Title: Saccharomyces cerevisiae Ribosomal lysine N-methyltransferase 4 (RKM4)

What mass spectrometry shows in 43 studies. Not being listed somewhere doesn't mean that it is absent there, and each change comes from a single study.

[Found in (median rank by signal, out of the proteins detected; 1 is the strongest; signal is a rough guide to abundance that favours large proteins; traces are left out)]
* cultured cells; rank 1900 of 3700 (41 studies, middle half 1500 to 2300)

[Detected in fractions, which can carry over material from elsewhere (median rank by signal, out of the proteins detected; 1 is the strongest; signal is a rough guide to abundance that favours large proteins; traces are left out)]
* cultured cells, chromatin; rank 1100 of 4000 (1 study)

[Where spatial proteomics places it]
* nucleus; yeast cells

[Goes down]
* 46 °C for 30 min vs 25 °C [soluble fraction of Saccharomyces cerevisiae cultures]: quantified only in 25 °C (n=3)
* 42 °C for 60 min vs 25 °C, wild type [Saccharomyces cerevisiae cells]: 3x (n=3)